## Sus scrofa IL6ST (Interleukin 6 cytokine family signal transducer)

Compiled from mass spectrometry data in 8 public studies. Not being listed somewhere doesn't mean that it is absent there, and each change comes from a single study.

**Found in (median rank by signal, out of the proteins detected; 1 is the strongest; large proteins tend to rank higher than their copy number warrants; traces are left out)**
• anterior pituitary cells; #1200 of 6400 (1 study)
• blood plasma; #500 of 1000 (1 study)
• heart left ventricle; #950 of 3500 (1 study)
• granulosa cells; #1500 of 3100 (1 study)
• lung lower lobe; #1700 of 3200 (1 study)
• lung upper lobe; #1700 of 2900 (1 study)
• pituitary gland; #3200 of 6400 (1 study)
• lung; #3100 of 6100 (1 study)

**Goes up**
• 360 days vs 60 days of age, in backfat of Ningxiang barrow pigs: 1.4× (n=3)